## Drosophila melanogaster mRpL19 – Large ribosomal subunit protein bL19m

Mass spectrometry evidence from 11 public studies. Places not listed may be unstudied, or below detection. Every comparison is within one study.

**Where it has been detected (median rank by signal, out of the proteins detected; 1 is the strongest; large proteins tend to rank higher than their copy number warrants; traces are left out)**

- flight muscle — rank 720 of 2200 (1 study)
- whole body — rank 1300 of 3100 (3 studies, 1100 to 2000)
- larva — rank 2300 of 5100 (2 studies, 2100 to 2400)
- prepupa — rank 2900 of 6900 (1 study)
- head — rank 2800 of 5800 (2 studies, 2800 to 2900)
- testis — rank 3000 of 5700 (1 study)
- S2R+ cells — rank 2900 of 4300 (1 study)

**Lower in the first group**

- POLγ exonuclease-deficient mtDNA mutator vs tamas wild-type control — whole third instar Drosophila melanogaster larvae — 1.5× (n=4)

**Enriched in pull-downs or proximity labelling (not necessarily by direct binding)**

- Hrp48-GFP pull-down vs GFP alone — anti-GFP pull-downs from ovaries of transgenic Drosophila melanogaster flies — 5.6× (n=3)
- formaldehyde crosslinked vs non-crosslinked — peptides released from oligo-dT pull-downs of Drosophila S2 cells — quantified only in FA (n=3)